Canis lupus UQCRC1 – Ubiquinol-cytochrome c reductase core protein 1

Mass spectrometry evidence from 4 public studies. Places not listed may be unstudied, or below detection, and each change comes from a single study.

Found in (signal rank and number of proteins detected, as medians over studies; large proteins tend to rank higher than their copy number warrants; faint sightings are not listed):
mammary tumor | no. 110 of 2000 (1 study)
MDCK cells (Canis lupus familiaris with Influenza A virus) | no. 200 of 1300 (1 study)
SI-6 cells (Canis lupus familiaris with Influenza A virus) | no. 220 of 1300 (1 study)
endothelial colony-forming cells | no. 1600 of 7200 (1 study)

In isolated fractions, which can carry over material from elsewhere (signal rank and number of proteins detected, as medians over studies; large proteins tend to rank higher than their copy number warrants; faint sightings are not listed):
cecum, mucus | no. 160 of 2700 (1 study)
duodenum, mucus | no. 240 of 3300 (1 study)
distal colon, mucus | no. 250 of 3600 (1 study)
proximal colon, mucus | no. 250 of 3200 (1 study)
jejunum, mucus | no. 290 of 3500 (1 study)
ileum, mucus | no. 450 of 3100 (1 study)